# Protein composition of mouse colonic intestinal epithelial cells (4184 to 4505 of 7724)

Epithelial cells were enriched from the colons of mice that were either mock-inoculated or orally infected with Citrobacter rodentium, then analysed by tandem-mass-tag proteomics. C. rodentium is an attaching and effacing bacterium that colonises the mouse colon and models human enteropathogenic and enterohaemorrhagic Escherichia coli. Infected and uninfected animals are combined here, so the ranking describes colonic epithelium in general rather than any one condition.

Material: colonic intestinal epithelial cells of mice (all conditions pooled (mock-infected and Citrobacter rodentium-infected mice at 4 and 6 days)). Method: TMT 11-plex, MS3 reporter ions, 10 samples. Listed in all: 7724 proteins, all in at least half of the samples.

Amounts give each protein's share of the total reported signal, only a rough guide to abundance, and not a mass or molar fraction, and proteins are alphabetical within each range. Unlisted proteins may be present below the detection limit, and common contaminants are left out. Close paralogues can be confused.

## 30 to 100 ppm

| gene | accession | name |
| --- | --- | --- |
| Aatf | Q9JKX4 | Protein AATF |
| Abcg2 | Q7TMS5 | Broad substrate specificity ATP-binding cassette transporter ABCG2 |
| Abhd1 | Q9QZC8 | Protein ABHD1 |
| Actr8 | Q8R2S9 | Actin-related protein 8 |
| Ahsa2 | Q8N9S3 | Activator of 90 kDa heat shock protein ATPase homolog 2 |
| Aldh1l2 | Q8K009 | Mitochondrial 10-formyltetrahydrofolate dehydrogenase |
| Aldh3b2 | E9Q3E1 | Aldehyde dehydrogenase family 3 member B2 |
| Amt | Q8CFA2 | Aminomethyltransferase, mitochondrial |
| Anapc4 | Q91W96 | Anaphase-promoting complex subunit 4 |
| Ankrd22 | Q9D3J5 | Ankyrin repeat domain-containing protein 22 |
| Ankzf1 | Q80UU1 | tRNA endonuclease ANKZF1 |
| Anln | Q8K298 | Anillin |
| Anp32e | P97822 | Acidic leucine-rich nuclear phosphoprotein 32 family member E |
| Arid4b | A2CG63 | AT-rich interactive domain-containing protein 4B |
| Arl6ip4 | Q9JM93 | ADP-ribosylation factor-like protein 6-interacting protein 4 |
| Armt1 | A6H630 | Damage-control phosphatase ARMT1 |
| Arpc5l | Q9D898 | Actin-related protein 2/3 complex subunit 5-like protein |
| Arrb2 | Q91YI4 | Beta-arrestin-2 |
| Asap1 | Q9QWY8 | Arf-GAP with SH3 domain, ANK repeat and PH domain-containing protein 1 |
| Atp13a3 | Q5XF89 | Polyamine-transporting ATPase 13A3 |
| Atp5mg | Q9CPQ8 | ATP synthase F(0) complex subunit g, mitochondrial |
| Atp6ap2 | Q9CYN9 | Renin receptor |
| Aven | Q9D9K3 | Cell death regulator Aven |
| B3galt6 | Q91Z92 | Beta-1,3-galactosyltransferase 6 |
| Banp | Q8VBU8 | Protein BANP |
| Bcas3 | Q8CCN5 | BCAS3 microtubule associated cell migration factor |
| Bche | Q03311 | Cholinesterase |
| Bltp2 | Q5SYL3 | Bridge-like lipid transfer protein family member 2 |
| Bpgm | P15327 | Bisphosphoglycerate mutase |
| Brap | Q99MP8 | BRCA1-associated protein |
| Brpf1 | B2RRD7 | Peregrin |
| Camp | P51437 | Cathelicidin antimicrobial peptide |
| Cblc | Q80XL1 | E3 ubiquitin-protein ligase CBL-C |
| Ccdc68 | Q8BVC4 | Coiled-coil domain-containing protein 68 |
| Ccn1 | P18406 | CCN family member 1 |
| Ccnt1 | Q9QWV9 | Cyclin-T1 |
| Cdc123 | Q8CII2 | Translation initiation factor eIF2 assembly protein |
| Cdk6 | Q64261 | Cyclin-dependent kinase 6 |
| Cdk7 | Q03147 | Cyclin-dependent kinase 7 |
| Cenpc | P49452 | Centromere protein C |
| Cers4 | Q9D6J1 | Ceramide synthase 4 |
| Cers6 | Q8C172 | Ceramide synthase 6 |
| Ces1 | Q8VCC2 | Liver carboxylesterase 1 |
| Ces1e | Q64176 | Carboxylesterase 1E |
| Cfdp1 | O88271 | Craniofacial development protein 1 |
| Chchd1 | Q9CQA6 | Small ribosomal subunit protein mS37 |
| Chmp2b | Q8BJF9 | Charged multivesicular body protein 2b |
| Chmp5 | Q9D7S9 | Charged multivesicular body protein 5 |
| Chmp6 | P0C0A3 | Charged multivesicular body protein 6 |
| Ciapin1 | Q8WTY4 | Anamorsin |
| Clk3 | O35492 | Dual specificity protein kinase CLK3 |
| Clp1 | Q99LI9 | Polyribonucleotide 5'-hydroxyl-kinase Clp1 |
| Cmc2 | Q8K199 | COX assembly mitochondrial protein 2 homolog |
| Cnksr3 | Q8BMA3 | Connector enhancer of kinase suppressor of ras 3 |
| Cnot3 | Q8K0V4 | CCR4-NOT transcription complex subunit 3 |
| Cnst | Q8CBC4 | Consortin |
| Commd9 | Q8K2Q0 | COMM domain-containing protein 9 |
| Comtd1 | Q8BIG7 | Catechol O-methyltransferase domain-containing protein 1 |
| Cop1 | Q9R1A8 | E3 ubiquitin-protein ligase COP1 |
| Cox17 | P56394 | Cytochrome c oxidase copper chaperone |
| Cpn1 | Q9JJN5 | Carboxypeptidase N catalytic chain |
| Creb1 | Q01147 | Cyclic AMP-responsive element-binding protein 1 |
| Cryzl2 | Q3UNZ8 | Quinone oxidoreductase-like protein 2 |
| Cstb | Q62426 | Cystatin-B |
| Cyp4f14 | Q9EP75 | Leukotriene-B4 omega-hydroxylase 3 |
| Cyrib | Q921M7 | CYFIP-related Rac1 interactor B |
| Dcaf7 | P61963 | DDB1- and CUL4-associated factor 7 |
| Ddc | O88533 | Aromatic-L-amino-acid decarboxylase |
| Ddr1 | Q03146 | Epithelial discoidin domain-containing receptor 1 |
| Ddx31 | Q6NZQ2 | ATP-dependent DNA helicase DDX31 |
| Dennd11 | Q3UHG7 | DENN domain-containing protein 11 |
| Dffa | O54786 | DNA fragmentation factor subunit alpha |
| Dgcr8 | Q9EQM6 | Microprocessor complex subunit DGCR8 |
| Dhx57 | Q6P5D3 | Putative ATP-dependent RNA helicase DHX57 |
| Diablo | Q9JIQ3 | Diablo IAP-binding mitochondrial protein |
| Dmac2l | Q9CRA7 | ATP synthase subunit s, mitochondrial |
| Dnaaf5 | B9EJR8 | Dynein axonemal assembly factor 5 |
| Dnajc19 | Q9CQV7 | Mitochondrial import inner membrane translocase subunit TIM14 |
| Drap1 | Q9D6N5 | Dr1-associated corepressor |
| Ears2 | Q9CXJ1 | Nondiscriminating glutamyl-tRNA synthetase EARS2, mitochondrial |
| Eif4e2 | Q8BMB3 | Eukaryotic translation initiation factor 4E type 2 |
| Elovl7 | Q9D2Y9 | Very long chain fatty acid elongase 7 |
| Endog | O08600 | Endonuclease G, mitochondrial |
| Entpd4 | Q9DBT4 | Ectonucleoside triphosphate diphosphohydrolase 4 |
| Exosc1 | Q9DAA6 | Exosome complex component CSL4 |
| Exosc3 | Q7TQK4 | Exosome complex component RRP40 |
| Exosc9 | Q9JHI7 | Exosome complex component RRP45 |
| F3 | P20352 | Tissue factor |
| Fabp5 | Q05816 | Fatty acid-binding protein 5 |
| Fam83f | Q3UKU4 | Protein FAM83F |
| Fdx1 | P46656 | Adrenodoxin, mitochondrial |
| Fer | P70451 | Tyrosine-protein kinase Fer |
| Fgd3 | O88842 | FYVE, RhoGEF and PH domain-containing protein 3 |
| Fig4 | Q91WF7 | Polyphosphoinositide phosphatase |
| Flrt3 | Q8BGT1 | Leucine-rich repeat transmembrane protein FLRT3 |
| Frmd8 | Q3UFK8 | FERM domain-containing protein 8 |
| Galk1 | Q9R0N0 | Galactokinase |
| Gbp5 | Q8CFB4 | Guanylate-binding protein 5 |
| Gcfc2 | Q8BKT3 | Intron Large complex component GCFC2 |
| Gdap2 | Q9DBL2 | Ganglioside-induced differentiation-associated protein 2 |
| Ghitm | Q91VC9 | Growth hormone-inducible transmembrane protein |
| Gid8 | Q9D7M1 | Glucose-induced degradation protein 8 homolog |
| Gimap4 | Q99JY3 | GTPase IMAP family member 4 |
| Gle1 | Q8R322 | mRNA export factor GLE1 |
| Glmn | Q8BZM1 | Glomulin |
| Gmip | Q6PGG2 | GEM-interacting protein |
| Gmppa | Q922H4 | Mannose-1-phosphate guanylyltransferase regulatory subunit alpha |
| Gpam | Q61586 | Glycerol-3-phosphate acyltransferase 1, mitochondrial |
| Gpt2 | Q8BGT5 | Alanine aminotransferase 2 |
| Grsf1 | Q8C5Q4 | G-rich sequence factor 1 |
| Gse1 | Q3U3C9 | Genetic suppressor element 1 |
| Gstt2 | Q61133 | Glutathione S-transferase theta-2 |
| Gtf2h1 | Q9DBA9 | General transcription factor IIH subunit 1 |
| H2ac20 | Q64523 | Histone H2A type 2-C |
| Haus7 | Q8BKT8 | HAUS augmin-like complex subunit 7 |
| Hax1 | O35387 | HCLS1-associated protein X-1 |
| Hdac3 | O88895 | Histone deacetylase 3 |
| Hgfac | Q9R098 | Hepatocyte growth factor activator serine protease |
| Hsd17b7 | O88736 | 3-keto-steroid reductase/17-beta-hydroxysteroid dehydrogenase 7 |
| Ifi35 | Q9D8C4 | Interferon-induced 35 kDa protein homolog |
| Imp4 | Q8VHZ7 | U3 small nucleolar ribonucleoprotein protein IMP4 |
| Inava | Q7TN12 | Innate immunity activator protein |
| Ints14 | Q8R3P6 | Integrator complex subunit 14 |
| Ipo8 | Q7TMY7 | Importin-8 |
| Irf2bpl | Q8K3X4 | Probable E3 ubiquitin-protein ligase IRF2BPL |
| Isg20l2 | Q3U1G5 | Interferon-stimulated 20 kDa exonuclease-like 2 |
| Itga1 | Q3V3R4 | Integrin alpha-1 |
| Jak2 | Q62120 | Tyrosine-protein kinase JAK2 |
| Jakmip1 | Q8BVL9 | Janus kinase and microtubule-interacting protein 1 |
| Jmjd6 | Q9ERI5 | Bifunctional arginine demethylase and lysyl-hydroxylase JMJD6 |
| Kalrn | A2CG49 | Kalirin |
| Kat6a | Q8BZ21 | Histone acetyltransferase KAT6A |
| Kat7 | Q5SVQ0 | Histone acetyltransferase KAT7 |
| Katna1 | Q9WV86 | Katanin p60 ATPase-containing subunit A1 |
| Kctd10 | Q922M3 | BTB/POZ domain-containing adapter for CUL3-mediated RhoA degradation protein 3 |
| Kif2c | Q922S8 | Kinesin-like protein KIF2C |
| Kti12 | Q9D1R2 | Protein KTI12 homolog |
| Lamb1 | P02469 | Laminin subunit beta-1 |
| Lbp | Q61805 | Lipopolysaccharide-binding protein |
| Ldhb | P16125 | L-lactate dehydrogenase B chain |
| Lin7c | O88952 | Protein lin-7 homolog C |
| Lpcat2 | Q8BYI6 | Lysophosphatidylcholine acyltransferase 2 |
| Lrrc41 | Q8K1C9 | Leucine-rich repeat-containing protein 41 |
| Lsm6 | P62313 | U6 snRNA-associated Sm-like protein LSm6 |
| Luc7l | Q9CYI4 | Putative RNA-binding protein Luc7-like 1 |
| Lyrm7 | Q9DA03 | Complex III assembly factor LYRM7 |
| Mad2l1 | Q9Z1B5 | Mitotic spindle assembly checkpoint protein MAD2A |
| Map2k7 | Q8CE90 | Dual specificity mitogen-activated protein kinase kinase 7 |
| Map4k5 | Q8BPM2 | Mitogen-activated protein kinase kinase kinase kinase 5 |
| Matn2 | O08746 | Matrilin-2 |
| Mbnl2 | Q8C181 | Muscleblind-like protein 2 |
| Med15 | Q924H2 | Mediator of RNA polymerase II transcription subunit 15 |
| Melk | Q61846 | Maternal embryonic leucine zipper kinase |
| Mettl13 | Q91YR5 | eEF1A lysine and N-terminal methyltransferase |
| Mettl16 | Q9CQG2 | RNA N(6)-adenosine-methyltransferase METTL16 |
| Mgll | O35678 | Monoglyceride lipase |
| Mlh1 | Q9JK91 | DNA mismatch repair protein Mlh1 |
| Mmp8 | O70138 | Neutrophil collagenase |
| Mrpl30 | Q9D7N6 | Large ribosomal subunit protein uL30m |
| Mrpl32 | Q9DCI9 | Large ribosomal subunit protein bL32m |
| Mrps16 | Q9CPX7 | Small ribosomal subunit protein bS16m |
| Mrrf | Q9D6S7 | Ribosome-recycling factor, mitochondrial |
| Msto1 | Q2YDW2 | Protein misato homolog 1 |
| Mtmr10 | Q7TPM9 | Myotubularin-related protein 10 |
| Mtmr12 | Q80TA6 | Myotubularin-related protein 12 |
| Mvk | Q9R008 | Mevalonate kinase |
| Myorg | Q69ZQ1 | Myogenesis-regulating glycosidase |
| Naaa | Q9D7V9 | N-acylethanolamine-hydrolyzing acid amidase |
| Nacc1 | Q7TSZ8 | Nucleus accumbens-associated protein 1 |
| Nanp | Q9CPT3 | N-acylneuraminate-9-phosphatase |
| Ncbp3 | Q8BZR9 | Nuclear cap-binding protein subunit 3 |
| Ncoa2 | Q61026 | Nuclear receptor coactivator 2 |
| Ndufb3 | Q9CQZ6 | NADH dehydrogenase [ubiquinone] 1 beta subcomplex subunit 3 |
| Necap1 | Q9CR95 | Adaptin ear-binding coat-associated protein 1 |
| Nedd1 | P33215 | Protein NEDD1 |
| Nemp1 | Q6ZQE4 | Nuclear envelope integral membrane protein 1 |
| Nes | Q6P5H2 | Nestin |
| Nol10 | Q5RJG1 | Nucleolar protein 10 |
| Nqo2 | Q9JI75 | Ribosyldihydronicotinamide dehydrogenase [quinone] |
| Nr2f2 | P43135 | COUP transcription factor 2 |
| Nrbp1 | Q99J45 | Nuclear receptor-binding protein |
| Nrbp2 | Q91V36 | Nuclear receptor-binding protein 2 |
| Nsd1 | O88491 | Histone-lysine N-methyltransferase, H3 lysine-36 specific |
| Nucks1 | Q80XU3 | Nuclear ubiquitous casein and cyclin-dependent kinase substrate 1 |
| Nudcd3 | Q8R1N4 | NudC domain-containing protein 3 |
| Oasl1 | Q8VI94 | 2'-5'-oligoadenylate synthase-like protein 1 |
| Ogfod1 | Q3U0K8 | Prolyl 3-hydroxylase OGFOD1 |
| Oma1 | Q9D8H7 | Metalloendopeptidase OMA1, mitochondrial |
| P33monox | Q9DBN4 | Putative monooxygenase p33MONOX |
| Pard6b | Q9JK83 | Partitioning defective 6 homolog beta |
| Paxip1 | Q6NZQ4 | PAX-interacting protein 1 |
| Pcbd2 | Q9CZL5 | Pterin-4-alpha-carbinolamine dehydratase 2 |
| Pcif1 | P59114 | mRNA (2'-O-methyladenosine-N(6)-)-methyltransferase |
| Pcolce | Q61398 | Procollagen C-endopeptidase enhancer 1 |
| Pctp | P53808 | Phosphatidylcholine transfer protein |
| Pdcl3 | Q8BVF2 | Phosducin-like protein 3 |
| Pdxk | Q8K183 | Pyridoxal kinase |
| Pex13 | Q9D0K1 | Peroxisomal membrane protein PEX13 |
| Pex6 | Q99LC9 | Peroxisomal ATPase PEX6 |
| Phax | Q9JJT9 | Phosphorylated adapter RNA export protein |
| Pign | Q9R1S3 | GPI ethanolamine phosphate transferase 1 |
| Plet1 | Q8VEN2 | Placenta-expressed transcript 1 protein |
| Plxna2 | P70207 | Plexin-A2 |
| Poglut1 | Q8BYB9 | Protein O-glucosyltransferase 1 |
| Poglut2 | Q9JHP7 | Protein O-glucosyltransferase 2 |
| Pola2 | P33611 | DNA polymerase alpha subunit B |
| Polb | Q8K409 | DNA polymerase beta |
| Pold2 | O35654 | DNA polymerase delta subunit 2 |
| Polr2g | P62488 | DNA-directed RNA polymerase II subunit RPB7 |
| Polr3c | Q9D483 | DNA-directed RNA polymerase III subunit RPC3 |
| Ppil3 | Q9D6L8 | Peptidyl-prolyl cis-trans isomerase-like 3 |
| Ppp1r2 | Q9DCL8 | Protein phosphatase inhibitor 2 |
| Prmt7 | Q922X9 | Protein arginine N-methyltransferase 7 |
| Prpf38b | Q80SY5 | Pre-mRNA-splicing factor 38B |
| Prpsap1 | Q9D0M1 | Phosphoribosyl pyrophosphate synthase-associated protein 1 |
| Ptdss1 | Q99LH2 | Phosphatidylserine synthase 1 |
| Ptgis | O35074 | Prostacyclin synthase |
| Ptp4a2 | O70274 | Protein tyrosine phosphatase type IVA 2 |
| Ptprg | Q05909 | Receptor-type tyrosine-protein phosphatase gamma |
| Pusl1 | A2ADA5 | tRNA pseudouridine synthase-like 1 |
| Pyroxd2 | Q3U4I7 | Pyridine nucleotide-disulfide oxidoreductase domain-containing protein 2 |
| Rab22a | P35285 | Ras-related protein Rab-22A |
| Ralgps2 | Q9ERD6 | Ras-specific guanine nucleotide-releasing factor RalGPS2 |
| Rbfa | Q6P3B9 | Putative ribosome-binding factor A, mitochondrial |
| Rell1 | Q8K2J7 | RELT-like protein 1 |
| Rflnb | Q5SVD0 | Refilin-B |
| Rfx1 | P48377 | MHC class II regulatory factor RFX1 |
| Rhbdf2 | Q80WQ6 | Inactive rhomboid protein 2 |
| Riok3 | Q9DBU3 | Serine/threonine-protein kinase RIO3 |
| Riox1 | Q9JJF3 | Ribosomal oxygenase 1 |
| Rnaset2b | C0HKG6 | Ribonuclease T2-B |
| Rnf14 | Q9JI90 | E3 ubiquitin-protein ligase RNF14 |
| Rnf2 | Q9CQJ4 | E3 ubiquitin-protein ligase RING2 |
| Rpf2 | Q9JJ80 | Ribosome production factor 2 homolog |
| Rpl7l1 | Q9D8M4 | Large ribosomal subunit protein uL30-like 1 |
| Rtf2 | Q99K95 | Replication termination factor 2 |
| Scaf1 | Q5U4C3 | Splicing factor, arginine/serine-rich 19 |
| Scamp5 | Q9JKD3 | Secretory carrier-associated membrane protein 5 |
| Scarb1 | Q61009 | Scavenger receptor class B member 1 |
| Sdad1 | Q80UZ2 | Protein SDA1 homolog |
| Selenof | Q9ERR7 | Selenoprotein F |
| Selenot | P62342 | Thioredoxin reductase-like selenoprotein T |
| Senp1 | P59110 | Sentrin-specific protease 1 |
| Septin8 | Q8CHH9 | Septin-8 |
| Sgk2 | Q9QZS5 | Serine/threonine-protein kinase Sgk2 |
| Sh3bgrl | Q9JJU8 | Adapter Sh3bgrl |
| Sh3d19 | Q91X43 | SH3 domain-containing protein 19 |
| Sike1 | Q9CPR7 | Suppressor of IKBKE 1 |
| Sirt7 | Q8BKJ9 | NAD-dependent protein deacetylase sirtuin-7 |
| Skap2 | Q3UND0 | Src kinase-associated phosphoprotein 2 |
| Slc16a3 | P57787 | Monocarboxylate transporter 4 |
| Slc30a9 | Q5IRJ6 | Proton-coupled zinc antiporter SLC30A9, mitochondrial |
| Slc34a2 | Q9DBP0 | Sodium-dependent phosphate transport protein 2B |
| Slc39a11 | Q8BWY7 | Zinc transporter ZIP11 |
| Slc39a4 | Q78IQ7 | Zinc transporter ZIP4 |
| Slfn5 | Q8CBA2 | Schlafen family member 5 |
| Smarcal1 | Q8BJL0 | SWI/SNF-related matrix-associated actin-dependent regulator of chromatin subfamily A-like protein 1 |
| Smarcb1 | Q9Z0H3 | SWI/SNF-related matrix-associated actin-dependent regulator of chromatin subfamily B member 1 |
| Smim7 | Q5RKS2 | Small integral membrane protein 7 |
| Smn1 | P97801 | Survival motor neuron protein |
| Sms | P97355 | Spermine synthase |
| Snap47 | Q8R570 | Synaptosomal-associated protein 47 |
| Sntb2 | Q61235 | Beta-2-syntrophin |
| Snx14 | Q8BHY8 | Sorting nexin-14 |
| Sos1 | Q62245 | Son of sevenless homolog 1 |
| Spats2 | Q8K1N4 | Spermatogenesis-associated serine-rich protein 2 |
| Spcs1 | Q9D958 | Signal peptidase complex subunit 1 |
| Sphk2 | Q9JIA7 | Sphingosine kinase 2 |
| Srd5a3 | Q9WUP4 | Polyprenal reductase |
| Srgap1 | Q91Z69 | SLIT-ROBO Rho GTPase-activating protein 1 |
| St3gal3 | P97325 | CMP-N-acetylneuraminate-beta-1,4-galactoside alpha-2,3-sialyltransferase |
| Syvn1 | Q9DBY1 | E3 ubiquitin-protein ligase synoviolin |
| Tapt1 | Q4VBD2 | Transmembrane anterior posterior transformation protein 1 |
| Tax1bp3 | Q9DBG9 | Tax1-binding protein 3 |
| Tbc1d10a | P58802 | TBC1 domain family member 10A |
| Tbc1d10b | Q8BHL3 | TBC1 domain family member 10B |
| Tbck | Q8BM85 | TBC domain-containing protein kinase-like protein |
| Tbl1x | Q9QXE7 | F-box-like/WD repeat-containing protein TBL1X |
| Tdrd3 | Q91W18 | Tudor domain-containing protein 3 |
| Thada | A8C756 | tRNA (32-2'-O)-methyltransferase regulator THADA |
| Thnsl1 | Q8BH55 | Threonine synthase-like 1 |
| Thoc5 | Q8BKT7 | THO complex subunit 5 homolog |
| Tial1 | P70318 | Nucleolysin TIAR |
| Timmdc1 | Q8BUY5 | Complex I assembly factor TIMMDC1, mitochondrial |
| Tle4 | Q62441 | Transducin-like enhancer protein 4 |
| Tlk2 | O55047 | Serine/threonine-protein kinase tousled-like 2 |
| Tmc5 | Q32NZ6 | Transmembrane channel-like protein 5 |
| Tmcc1 | Q69ZZ6 | Transmembrane and coiled-coil domains protein 1 |
| Tmem135 | Q9CYV5 | Transmembrane protein 135 |
| Tmem30b | Q8BHG3 | Cell cycle control protein 50B |
| Tnfrsf11a | O35305 | Tumor necrosis factor receptor superfamily member 11A |
| Tollip | Q9QZ06 | Toll-interacting protein |
| Tom1l1 | Q923U0 | TOM1-like protein 1 |
| Topbp1 | Q6ZQF0 | DNA topoisomerase 2-binding protein 1 |
| Tra2a | Q6PFR5 | Transformer-2 protein homolog alpha |
| Trappc3 | O55013 | Trafficking protein particle complex subunit 3 |
| Trim24 | Q64127 | Transcription intermediary factor 1-alpha |
| Trip13 | Q3UA06 | Pachytene checkpoint protein 2 homolog |
| Ttc17 | E9PVB5 | Tetratricopeptide repeat protein 17 |
| Tuft1 | O08970 | Tuftelin |
| Ubac2 | Q8R1K1 | Ubiquitin-associated domain-containing protein 2 |
| Ube2g2 | P60605 | Ubiquitin-conjugating enzyme E2 G2 |
| Ubxn4 | Q8VCH8 | UBX domain-containing protein 4 |
| Uck1 | P52623 | Uridine-cytidine kinase 1 |
| Uckl1 | Q91YL3 | Uridine-cytidine kinase-like 1 |
| Ufc1 | Q9CR09 | Ubiquitin-fold modifier-conjugating enzyme 1 |
| Ufd1 | P70362 | Ubiquitin recognition factor in ER-associated degradation protein 1 |
| Urod | P70697 | Uroporphyrinogen decarboxylase |
| Usp6nl | Q80XC3 | USP6 N-terminal-like protein |
| Vamp7 | P70280 | Vesicle-associated membrane protein 7 |
| Vangl1 | Q80Z96 | Vang-like protein 1 |
| Vps4a | Q8VEJ9 | Vacuolar protein sorting-associated protein 4A |
| Vti1b | O88384 | Vesicle transport through interaction with t-SNAREs homolog 1B |
| Wdr7 | Q920I9 | WD repeat-containing protein 7 |
| Wfdc2 | Q9DAU7 | WAP four-disulfide core domain protein 2 |
| Xiap | Q60989 | E3 ubiquitin-protein ligase XIAP |
| Xpot | Q9CRT8 | Exportin-T |
| Yap1 | P46938 | Transcriptional coactivator YAP1 |
| Zfp91 | Q62511 | E3 ubiquitin-protein ligase ZFP91 |
| Zfyve16 | Q80U44 | Zinc finger FYVE domain-containing protein 16 |
| Znf148 | Q61624 | Zinc finger protein 148 |
| Znf598 | Q80YR4 | E3 ubiquitin-protein ligase ZNF598 |